**Bordetella pertussis BP2491 (Cytochrome)**

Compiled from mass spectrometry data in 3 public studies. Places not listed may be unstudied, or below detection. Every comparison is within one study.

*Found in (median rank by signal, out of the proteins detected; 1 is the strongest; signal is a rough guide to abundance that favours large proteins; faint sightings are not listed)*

cultured cells [rank 560 of 1400 (3 studies, 510 to 780)]

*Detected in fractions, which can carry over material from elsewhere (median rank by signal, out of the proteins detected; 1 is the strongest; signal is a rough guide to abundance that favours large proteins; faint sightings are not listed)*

cultured cells, culture medium [rank 200 of 710 (1 study)]

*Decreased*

Bordetella pertussis Tohama I cultured in Steiner-Scholte medium; iron-depleted vs iron-replete medium, wild type: quantified only in WT iron-replete (n=4)
Bordetella pertussis Tohama I cultured in Steiner-Scholte medium; iron-depleted vs iron-replete medium, hfq mutant: quantified only in hfq mutant iron-replete (n=4)